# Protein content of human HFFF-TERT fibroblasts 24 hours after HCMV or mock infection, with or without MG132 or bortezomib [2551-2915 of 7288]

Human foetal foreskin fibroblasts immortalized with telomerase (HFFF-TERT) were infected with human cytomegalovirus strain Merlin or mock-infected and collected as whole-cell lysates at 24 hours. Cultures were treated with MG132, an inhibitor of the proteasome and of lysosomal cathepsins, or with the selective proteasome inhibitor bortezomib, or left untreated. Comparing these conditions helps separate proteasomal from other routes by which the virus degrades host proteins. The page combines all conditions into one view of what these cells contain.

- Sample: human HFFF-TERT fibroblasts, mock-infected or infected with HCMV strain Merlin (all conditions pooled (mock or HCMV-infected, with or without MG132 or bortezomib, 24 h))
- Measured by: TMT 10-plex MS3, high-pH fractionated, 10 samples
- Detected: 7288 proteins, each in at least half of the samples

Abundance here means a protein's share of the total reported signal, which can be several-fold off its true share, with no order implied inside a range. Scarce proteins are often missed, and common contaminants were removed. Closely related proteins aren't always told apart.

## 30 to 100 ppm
symbol	description	matched species
ABCC3	ATP-binding cassette sub-family C member 3	Homo sapiens
ABCC4	ATP-binding cassette sub-family C member 4	Homo sapiens
ABRAXAS2	BRISC complex subunit Abraxas 2	Homo sapiens
ACOT2	Acyl-coenzyme A thioesterase 2, mitochondrial	Homo sapiens
ACSF2	Medium-chain acyl-CoA ligase ACSF2, mitochondrial	Homo sapiens
ACTL6A	Actin-like protein 6A	Homo sapiens
ACTR10	Actin-related protein 10	Homo sapiens
ACTR3B	Actin-related protein 3B	Homo sapiens
ACY1	Aminoacylase-1	Homo sapiens
ADAM17	Disintegrin and metalloproteinase domain-containing protein 17	Homo sapiens
ADI1	Acireductone dioxygenase	Homo sapiens
AFAP1	Actin filament-associated protein 1	Homo sapiens
AGO2	Protein argonaute-2	Homo sapiens
AK3	GTP:AMP phosphotransferase AK3, mitochondrial	Homo sapiens
AKAP8	A-kinase anchor protein 8	Homo sapiens
AKAP8L	A-kinase anchor protein 8-like	Homo sapiens
AKR1C1	Aldo-keto reductase family 1 member C1	Homo sapiens
AKT1	RAC-alpha serine/threonine-protein kinase	Homo sapiens
ALG1	Chitobiosyldiphosphodolichol beta-mannosyltransferase	Homo sapiens
ANP32A	Acidic leucine-rich nuclear phosphoprotein 32 family member A	Homo sapiens
AP1M1	AP-1 complex subunit mu-1	Homo sapiens
AP3S1	AP-3 complex subunit sigma-1	Homo sapiens
ARF4	ADP-ribosylation factor 4	Homo sapiens
ARHGAP24	Rho GTPase-activating protein 24	Homo sapiens
ARHGEF18	Rho guanine nucleotide exchange factor 18	Homo sapiens
ARHGEF40	Rho guanine nucleotide exchange factor 40	Homo sapiens
ARID1A	AT-rich interactive domain-containing protein 1A	Homo sapiens
ARL1	ADP-ribosylation factor-like protein 1	Homo sapiens
ARL2	ADP-ribosylation factor-like protein 2	Homo sapiens
ARMCX2	Armadillo repeat-containing X-linked protein 2	Homo sapiens
ARPC5L	Actin-related protein 2/3 complex subunit 5-like protein	Homo sapiens
ATAD1	Outer mitochondrial transmembrane helix translocase	Homo sapiens
ATAD3A	ATPase family AAA domain-containing protein 3A	Homo sapiens
ATF7IP	Activating transcription factor 7-interacting protein 1	Homo sapiens
ATL1	Atlastin-1	Homo sapiens
ATP5ME	ATP synthase F(0) complex subunit e, mitochondrial	Homo sapiens
ATP6V0A1	V-type proton ATPase 116 kDa subunit a 1	Homo sapiens
ATP7A	Copper-transporting ATPase 1	Homo sapiens
B2M	Beta-2-microglobulin	Homo sapiens
BAG5	BAG family molecular chaperone regulator 5	Homo sapiens
BAG6	Large proline-rich protein BAG6	Homo sapiens
BAX	Apoptosis regulator BAX	Homo sapiens
BAZ1A	Bromodomain adjacent to zinc finger domain protein 1A	Homo sapiens
BBX	HMG box transcription factor BBX	Homo sapiens
BICD1	Protein bicaudal D homolog 1	Homo sapiens
BOP1	Ribosome biogenesis protein BOP1	Homo sapiens
BSDC1	BSD domain-containing protein 1	Homo sapiens
C1orf198	Uncharacterized protein C1orf198	Homo sapiens
CAB39	Calcium-binding protein 39	Homo sapiens
CAPN5	Calpain-5	Homo sapiens
CASC3	Protein CASC3	Homo sapiens
CASP4	Caspase-4	Homo sapiens
CBFB	Core-binding factor subunit beta	Homo sapiens
CCDC80	Coiled-coil domain-containing protein 80	Homo sapiens
CD151	CD151 antigen	Homo sapiens
CD248	Endosialin	Homo sapiens
CD59	CD59 glycoprotein	Homo sapiens
CD81	CD81 antigen	Homo sapiens
CDC40	Pre-mRNA-processing factor 17	Homo sapiens
CDC42EP3	Cdc42 effector protein 3	Homo sapiens
CDH11	Cadherin-11	Homo sapiens
CDK5RAP3	CDK5 regulatory subunit-associated protein 3	Homo sapiens
CDYL	Chromodomain Y-like protein	Homo sapiens
CENPC	Centromere protein C	Homo sapiens
CEP250	Centrosome-associated protein CEP250	Homo sapiens
CEP350	Centrosome-associated protein 350	Homo sapiens
CHAF1A	Chromatin assembly factor 1 subunit A	Homo sapiens
CHD8	Chromodomain-helicase-DNA-binding protein 8	Homo sapiens
CHMP7	Charged multivesicular body protein 7	Homo sapiens
CMBL	Carboxymethylenebutenolidase homolog	Homo sapiens
CMTR1	Cap-specific mRNA (nucleoside-2'-O-)-methyltransferase 1	Homo sapiens
CNOT3	CCR4-NOT transcription complex subunit 3	Homo sapiens
CNPY2	Protein canopy homolog 2	Homo sapiens
COG6	Conserved oligomeric Golgi complex subunit 6	Homo sapiens
COG7	Conserved oligomeric Golgi complex subunit 7	Homo sapiens
COL16A1	Collagen alpha-1(XVI) chain	Homo sapiens
COL4A2	Collagen alpha-2(IV) chain	Homo sapiens
COMMD4	COMM domain-containing protein 4	Homo sapiens
COPS6	COP9 signalosome complex subunit 6	Homo sapiens
CORO7	Coronin-7	Homo sapiens
COX5B	Cytochrome c oxidase subunit 5B, mitochondrial	Homo sapiens
CPOX	Oxygen-dependent coproporphyrinogen-III oxidase, mitochondrial	Homo sapiens
CPQ	Carboxypeptidase Q	Homo sapiens
CPT2	Carnitine O-palmitoyltransferase 2, mitochondrial	Homo sapiens
CRAT	Carnitine O-acetyltransferase	Homo sapiens
CRELD2	Protein disulfide isomerase CRELD2	Homo sapiens
CRNKL1	Crooked neck-like protein 1	Homo sapiens
CSNK2A2	Casein kinase II subunit alpha'	Homo sapiens
CSTB	Cystatin-B	Homo sapiens
CTBP1	C-terminal-binding protein 1	Homo sapiens
CTSL	Procathepsin L	Homo sapiens
CUL7	Cullin-7	Homo sapiens
CYB5R1	NADH-cytochrome b5 reductase 1	Homo sapiens
CYC1	Cytochrome c1, heme protein, mitochondrial	Homo sapiens
CYRIB	CYFIP-related Rac1 interactor B	Homo sapiens
CZIB	CXXC motif containing zinc binding protein	Homo sapiens
DAZAP1	DAZ-associated protein 1	Homo sapiens
DCAF1	DDB1- and CUL4-associated factor 1	Homo sapiens
DCAF6	DDB1- and CUL4-associated factor 6	Homo sapiens
DCUN1D1	DCN1-like protein 1	Homo sapiens
DENND2B	DENN domain-containing protein 2B	Homo sapiens
DENR	Density-regulated protein	Homo sapiens
DERA	Deoxyribose-phosphate aldolase	Homo sapiens
DHX37	Probable ATP-dependent RNA helicase DHX37	Homo sapiens
DHX8	ATP-dependent RNA helicase DHX8	Homo sapiens
DNAJA3	DnaJ homolog subfamily A member 3, mitochondrial	Homo sapiens
DNAJC6	Auxilin	Homo sapiens
DPF2	Zinc finger protein ubi-d4	Homo sapiens
DPP9	Dipeptidyl peptidase 9	Homo sapiens
DUSP3	Dual specificity protein phosphatase 3	Homo sapiens
DYNLL2	Dynein light chain 2, cytoplasmic	Homo sapiens
ECHDC1	Ethylmalonyl-CoA decarboxylase	Homo sapiens
EIF2B4	Translation initiation factor eIF2B subunit delta	Homo sapiens
EIF2D	Eukaryotic translation initiation factor 2D	Homo sapiens
ELOA	Elongin-A	Homo sapiens
ELP3	Elongator complex protein 3	Homo sapiens
ENSA	Alpha-endosulfine	Homo sapiens
EPB41L5	Band 4.1-like protein 5	Homo sapiens
EPS8L2	Epidermal growth factor receptor kinase substrate 8-like protein 2	Homo sapiens
EXT2	Exostosin-2	Homo sapiens
FAF2	FAS-associated factor 2	Homo sapiens
FAM111A	Serine protease FAM111A	Homo sapiens
FCHSD2	F-BAR and double SH3 domains protein 2	Homo sapiens
FDFT1	Squalene synthase	Homo sapiens
FOXK1	Forkhead box protein K1	Homo sapiens
FRG1	Protein FRG1	Homo sapiens
GALK2	N-acetylgalactosamine kinase	Homo sapiens
GALM	Galactose mutarotase	Homo sapiens
GATAD2A	Transcriptional repressor p66-alpha	Homo sapiens
GGA2	ADP-ribosylation factor-binding protein GGA2	Homo sapiens
GID8	Glucose-induced degradation protein 8 homolog	Homo sapiens
GLRX5	Glutaredoxin-related protein 5, mitochondrial	Homo sapiens
GNA11	Guanine nucleotide-binding protein subunit alpha-11	Homo sapiens
GOLPH3	Golgi phosphoprotein 3	Homo sapiens
GOSR1	Golgi SNAP receptor complex member 1	Homo sapiens
GPR107	Protein GPR107	Homo sapiens
GSDME	Gasdermin-E	Homo sapiens
GTF2H1	General transcription factor IIH subunit 1	Homo sapiens
HDAC1	Histone deacetylase 1	Homo sapiens
HEATR3	HEAT repeat-containing protein 3	Homo sapiens
HEATR5A	HEAT repeat-containing protein 5A	Homo sapiens
HECTD3	E3 ubiquitin-protein ligase HECTD3	Homo sapiens
HERPUD1	Homocysteine-responsive endoplasmic reticulum-resident ubiquitin-like domain member 1 protein	Homo sapiens
HIBADH	3-hydroxyisobutyrate dehydrogenase, mitochondrial	Homo sapiens
HIBCH	3-hydroxyisobutyryl-CoA hydrolase, mitochondrial	Homo sapiens
HLA-C	HLA class I histocompatibility antigen, C alpha chain	Homo sapiens
HLA-E	HLA class I histocompatibility antigen, alpha chain E	Homo sapiens
HMGCL	Hydroxymethylglutaryl-CoA lyase, mitochondrial	Homo sapiens
HSPA13	Heat shock 70 kDa protein 13	Homo sapiens
HSPB6	Heat shock protein beta-6	Homo sapiens
IDH3A	Isocitrate dehydrogenase [NAD] subunit alpha, mitochondrial	Homo sapiens
IDH3B	Isocitrate dehydrogenase [NAD] subunit beta, mitochondrial	Homo sapiens
IGBP1	Immunoglobulin-binding protein 1	Homo sapiens
IMPDH1	Inosine-5'-monophosphate dehydrogenase 1	Homo sapiens
INTS4	Integrator complex subunit 4	Homo sapiens
ISY1	Pre-mRNA-splicing factor ISY1 homolog	Homo sapiens
ITPR1	Inositol 1,4,5-trisphosphate-gated calcium channel ITPR1	Homo sapiens
KANK1	KN motif and ankyrin repeat domain-containing protein 1	Homo sapiens
KCTD10	BTB/POZ domain-containing adapter for CUL3-mediated RhoA degradation protein 3	Homo sapiens
KCTD9	BTB/POZ domain-containing protein KCTD9	Homo sapiens
KIF11	Kinesin-like protein KIF11	Homo sapiens
KIF1C	Kinesin-like protein KIF1C	Homo sapiens
KIF3A	Kinesin-like protein KIF3A	Homo sapiens
KIF7	Kinesin-like protein KIF7	Homo sapiens
KIN	DNA/RNA-binding protein KIN17	Homo sapiens
KIRREL1	Kin of IRRE-like protein 1	Homo sapiens
LAMA4	Laminin subunit alpha-4	Homo sapiens
LAMTOR1	Ragulator complex protein LAMTOR1	Homo sapiens
LIMS2	LIM and senescent cell antigen-like-containing domain protein 2	Homo sapiens
LLGL1	Lethal(2) giant larvae protein homolog 1	Homo sapiens
LRCH2	Leucine-rich repeat and calponin homology domain-containing protein 2	Homo sapiens
LRCH3	DISP complex protein LRCH3	Homo sapiens
LRRC40	Leucine-rich repeat-containing protein 40	Homo sapiens
LSM14A	Protein LSM14 homolog A	Homo sapiens
LSS	Lanosterol synthase	Homo sapiens
LYPLA2	Acyl-protein thioesterase 2	Homo sapiens
MAP1LC3B	Microtubule-associated protein 1 light chain 3 beta	Homo sapiens
MAPK14	Mitogen-activated protein kinase 14	Homo sapiens
MAPKAPK2	MAP kinase-activated protein kinase 2	Homo sapiens
MAPRE2	Microtubule-associated protein RP/EB family member 2	Homo sapiens
MBD2	Methyl-CpG-binding domain protein 2	Homo sapiens
MCCC1	Methylcrotonoyl-CoA carboxylase subunit alpha, mitochondrial	Homo sapiens
ME2	NAD-dependent malic enzyme, mitochondrial	Homo sapiens
MED1	Mediator of RNA polymerase II transcription subunit 1	Homo sapiens
MEPCE	7SK snRNA methylphosphate capping enzyme	Homo sapiens
MET	Hepatocyte growth factor receptor	Homo sapiens
METTL3	N(6)-adenosine-methyltransferase catalytic subunit METTL3	Homo sapiens
MGLL	Monoglyceride lipase	Homo sapiens
MICAL2	[F-actin]-monooxygenase MICAL2	Homo sapiens
MINK1	Misshapen-like kinase 1	Homo sapiens
MIX23	Protein MIX23	Homo sapiens
MKRN2	E3 ubiquitin-protein ligase makorin-2	Homo sapiens
MMAB	Corrinoid adenosyltransferase MMAB	Homo sapiens
MOB1B	MOB kinase activator 1B	Homo sapiens
MRPL1	Large ribosomal subunit protein uL1m	Homo sapiens
MRPL28	Large ribosomal subunit protein bL28m	Homo sapiens
MRPL44	Large ribosomal subunit protein mL44	Homo sapiens
MRPS11	Small ribosomal subunit protein uS11m	Homo sapiens
MRPS9	Small ribosomal subunit protein uS9m	Homo sapiens
MTA1	Metastasis-associated protein MTA1	Homo sapiens
MTPAP	Poly(A) RNA polymerase, mitochondrial	Homo sapiens
NAGK	N-acetyl-D-glucosamine kinase	Homo sapiens
NCK1	SH2/SH3 adapter protein NCK1	Homo sapiens
NCSTN	Nicastrin	Homo sapiens
NDEL1	Nuclear distribution protein nudE-like 1	Homo sapiens
NDUFA6	NADH dehydrogenase [ubiquinone] 1 alpha subcomplex subunit 6	Homo sapiens
NDUFA7	NADH dehydrogenase [ubiquinone] 1 alpha subcomplex subunit 7	Homo sapiens
NDUFA8	NADH dehydrogenase [ubiquinone] 1 alpha subcomplex subunit 8	Homo sapiens
NDUFAF2	NADH dehydrogenase [ubiquinone] 1 alpha subcomplex assembly factor 2	Homo sapiens
NDUFB7	NADH dehydrogenase [ubiquinone] 1 beta subcomplex subunit 7	Homo sapiens
NEC2	Nuclear egress protein 2	Human cytomegalovirus
NIPSNAP2	Protein NipSnap homolog 2	Homo sapiens
NKIRAS2	NF-kappa-B inhibitor-interacting Ras-like protein 2	Homo sapiens
NKRF	NF-kappa-B-repressing factor	Homo sapiens
NMD3	60S ribosomal export protein NMD3	Homo sapiens
NOC2L	Nucleolar complex protein 2 homolog	Homo sapiens
NPTN	Neuroplastin	Homo sapiens
NSMCE3	Non-structural maintenance of chromosomes element 3 homolog	Homo sapiens
NT5C2	Cytosolic purine 5'-nucleotidase	Homo sapiens
NUDCD3	NudC domain-containing protein 3	Homo sapiens
NUDT21	Cleavage and polyadenylation specificity factor subunit 5	Homo sapiens
NXN	Nucleoredoxin	Homo sapiens
OCIAD1	OCIA domain-containing protein 1	Homo sapiens
P3H4	Endoplasmic reticulum protein SC65	Homo sapiens
PACSIN3	Protein kinase C and casein kinase substrate in neurons protein 3	Homo sapiens
PARD3	Partitioning defective 3 homolog	Homo sapiens
PAXBP1	PAX3- and PAX7-binding protein 1	Homo sapiens
PCF11	Pre-mRNA cleavage complex 2 protein Pcf11	Homo sapiens
PDE5A	cGMP-specific 3',5'-cyclic phosphodiesterase	Homo sapiens
PGM2L1	Glucose 1,6-bisphosphate synthase	Homo sapiens
PIGS	GPI-anchor transamidase component PIGS	Homo sapiens
PIN4	Peptidyl-prolyl cis-trans isomerase NIMA-interacting 4	Homo sapiens
PLCB4	1-phosphatidylinositol 4,5-bisphosphate phosphodiesterase beta-4	Homo sapiens
PLXNA1	Plexin-A1	Homo sapiens
PMM1	Phosphomannomutase 1	Homo sapiens
PMPCA	Mitochondrial-processing peptidase subunit alpha	Homo sapiens
POFUT1	GDP-fucose protein O-fucosyltransferase 1	Homo sapiens
POLR1C	DNA-directed RNA polymerases I and III subunit RPAC1	Homo sapiens
PON2	Serum paraoxonase/arylesterase 2	Homo sapiens
PPHLN1	Periphilin-1	Homo sapiens
PPIL3	Peptidyl-prolyl cis-trans isomerase-like 3	Homo sapiens
PPP1CB	Serine/threonine-protein phosphatase PP1-beta catalytic subunit	Homo sapiens
PPP1R21	Protein phosphatase 1 regulatory subunit 21	Homo sapiens
PPP1R9B	Neurabin-2	Homo sapiens
PPP2R3A	Serine/threonine-protein phosphatase 2A regulatory subunit B'' subunit alpha	Homo sapiens
PRKAB2	5'-AMP-activated protein kinase subunit beta-2	Homo sapiens
PRPS2	Ribose-phosphate pyrophosphokinase 2	Homo sapiens
PSMB3	Proteasome subunit beta type-3	Homo sapiens
PSMD10	26S proteasome non-ATPase regulatory subunit 10	Homo sapiens
PTGES2	Prostaglandin E synthase 2	Homo sapiens
PTGS2	Prostaglandin G/H synthase 2	Homo sapiens
RAB15	Ras-related protein Rab-15	Homo sapiens
RAB2B	Ras-related protein Rab-2B	Homo sapiens
RABEP2	Rab GTPase-binding effector protein 2	Homo sapiens
RASA3	Ras GTPase-activating protein 3	Homo sapiens
RBM5	RNA-binding protein 5	Homo sapiens
RELA	Transcription factor p65	Homo sapiens
RETSAT	All-trans-retinol 13,14-reductase	Homo sapiens
RHEB	GTP-binding protein Rheb	Homo sapiens
RIC8A	Chaperone Ric-8A	Homo sapiens
RIN1	Ras and Rab interactor 1	Homo sapiens
RIOK3	Serine/threonine-protein kinase RIO3	Homo sapiens
RNASEL	2-5A-dependent ribonuclease	Homo sapiens
RNF114	E3 ubiquitin-protein ligase RNF114	Homo sapiens
RPIA	Ribose-5-phosphate isomerase	Homo sapiens
RPL37	Large ribosomal subunit protein eL37	Homo sapiens
RPL7L1	Ribosomal protein uL30-like	Homo sapiens
RPLP1	Large ribosomal subunit protein P1	Homo sapiens
RPRD2	Regulation of nuclear pre-mRNA domain-containing protein 2	Homo sapiens
RRAGB	Ras-related GTP-binding protein B	Homo sapiens
RRP15	RRP15-like protein	Homo sapiens
RRP8	Ribosomal RNA-processing protein 8	Homo sapiens
RRS1	Ribosome biogenesis regulatory protein homolog	Homo sapiens
RTN4	Reticulon-4	Homo sapiens
RUFY2	RUN and FYVE domain-containing protein 2	Homo sapiens
SAMD9L	Sterile alpha motif domain-containing protein 9-like	Homo sapiens
SAP30BP	SAP30-binding protein	Homo sapiens
SCAF8	SR-related and CTD-associated factor 8	Homo sapiens
SCCPDH	Saccharopine dehydrogenase-like oxidoreductase	Homo sapiens
SCPEP1	Retinoid-inducible serine carboxypeptidase	Homo sapiens
SELENBP1	Methanethiol oxidase	Homo sapiens
SEMA3C	Semaphorin-3C	Homo sapiens
SENP6	Sentrin-specific protease 6	Homo sapiens
SERPINB1	Leukocyte elastase inhibitor	Homo sapiens
SGCD	Delta-sarcoglycan	Homo sapiens
SGPL1	Sphingosine-1-phosphate lyase 1	Homo sapiens
SH3GLB1	Endophilin-B1	Homo sapiens
SH3GLB2	Endophilin-B2	Homo sapiens
SHC1	SHC-transforming protein 1	Homo sapiens
SHROOM3	Protein Shroom3	Homo sapiens
SIL1	Nucleotide exchange factor SIL1	Homo sapiens
SLAIN2	SLAIN motif-containing protein 2	Homo sapiens
SLC12A6	Solute carrier family 12 member 6	Homo sapiens
SLC1A5	Neutral amino acid transporter B(0)	Homo sapiens
SLC25A13	Electrogenic aspartate/glutamate antiporter SLC25A13, mitochondrial	Homo sapiens
SLC25A6	ADP/ATP translocase 3	Homo sapiens
SLC38A10	Solute carrier family 38 member 10	Homo sapiens
SLC4A2	Anion exchange protein 2	Homo sapiens
SMAP1	Stromal membrane-associated protein 1	Homo sapiens
SNRNP40	U5 small nuclear ribonucleoprotein 40 kDa protein	Homo sapiens
SNRPC	U1 small nuclear ribonucleoprotein C	Homo sapiens
SNX29	Sorting nexin-29	Homo sapiens
SOAT1	Sterol O-acyltransferase 1	Homo sapiens
SP100	Nuclear autoantigen Sp-100	Homo sapiens
SPTLC2	Serine palmitoyltransferase 2	Homo sapiens
SRPK2	SRSF protein kinase 2	Homo sapiens
STK39	STE20/SPS1-related proline-alanine-rich protein kinase	Homo sapiens
STRN	Striatin	Homo sapiens
STX7	Syntaxin-7	Homo sapiens
SUGP2	SURP and G-patch domain-containing protein 2	Homo sapiens
SUMF1	Formylglycine-generating enzyme	Homo sapiens
SUMF2	Inactive C-alpha-formylglycine-generating enzyme 2	Homo sapiens
SUPV3L1	ATP-dependent RNA helicase SUPV3L1, mitochondrial	Homo sapiens
SYNJ1	Synaptojanin-1	Homo sapiens
SYNRG	Synergin gamma	Homo sapiens
TATDN1	Deoxyribonuclease TATDN1	Homo sapiens
TBC1D9B	TBC1 domain family member 9B	Homo sapiens
TBCC	Tubulin-specific chaperone C	Homo sapiens
TBL3	Transducin beta-like protein 3	Homo sapiens
TCF20	Transcription factor 20	Homo sapiens
TES	Testin	Homo sapiens
THADA	tRNA (32-2'-O)-methyltransferase regulator THADA	Homo sapiens
TIMMDC1	Complex I assembly factor TIMMDC1, mitochondrial	Homo sapiens
TM9SF4	Transmembrane 9 superfamily member 4	Homo sapiens
TMEM87A	Transmembrane protein 87A	Homo sapiens
TMOD2	Tropomodulin-2	Homo sapiens
TMX2	Thioredoxin-related transmembrane protein 2	Homo sapiens
TOLLIP	Toll-interacting protein	Homo sapiens
TOMM40	Mitochondrial import receptor subunit TOM40 homolog	Homo sapiens
TRAF2	TNF receptor-associated factor 2	Homo sapiens
TRAPPC11	Trafficking protein particle complex subunit 11	Homo sapiens
TRHDE	Thyrotropin-releasing hormone-degrading ectoenzyme	Homo sapiens
TRIM26	Tripartite motif-containing protein 26	Homo sapiens
TRIM38	E3 ubiquitin-protein ligase TRIM38	Homo sapiens
TSC1	Hamartin	Homo sapiens
TSC2	Tuberin	Homo sapiens
TSN	Translin	Homo sapiens
TTC27	Tetratricopeptide repeat protein 27	Homo sapiens
TTC28	Tetratricopeptide repeat protein 28	Homo sapiens
TXNDC9	Thioredoxin domain-containing protein 9	Homo sapiens
UBE2H	Ubiquitin-conjugating enzyme E2 H	Homo sapiens
UBE2Q1	Ubiquitin-conjugating enzyme E2 Q1	Homo sapiens
UBFD1	Ubiquitin domain-containing protein UBFD1	Homo sapiens
UL25	Phosphoprotein 85	Human cytomegalovirus
UL32	Tegument protein pp150	Human cytomegalovirus
UL80	Capsid scaffolding protein	Human cytomegalovirus
URI1	Unconventional prefoldin RPB5 interactor 1	Homo sapiens
UROD	Uroporphyrinogen decarboxylase	Homo sapiens
USP48	Ubiquitin carboxyl-terminal hydrolase 48	Homo sapiens
UTP6	U3 small nucleolar RNA-associated protein 6 homolog	Homo sapiens
VIRMA	Protein virilizer homolog	Homo sapiens
VPS28	Vacuolar protein sorting-associated protein 28 homolog	Homo sapiens
VPS37A	Vacuolar protein sorting-associated protein 37A	Homo sapiens
VPS50	Syndetin	Homo sapiens
VRK1	Serine/threonine-protein kinase VRK1	Homo sapiens
WDR70	WD repeat-containing protein 70	Homo sapiens
WFS1	Wolframin	Homo sapiens
WIZ	Protein Wiz	Homo sapiens
XAB2	Pre-mRNA-splicing factor SYF1	Homo sapiens
XPOT	Exportin-T	Homo sapiens
YPEL5	Protein yippee-like 5	Homo sapiens
ZFHX3	Zinc finger homeobox protein 3	Homo sapiens
ZNF148	Zinc finger protein 148	Homo sapiens
ZNF318	Zinc finger protein 318	Homo sapiens
ZNF326	DBIRD complex subunit ZNF326	Homo sapiens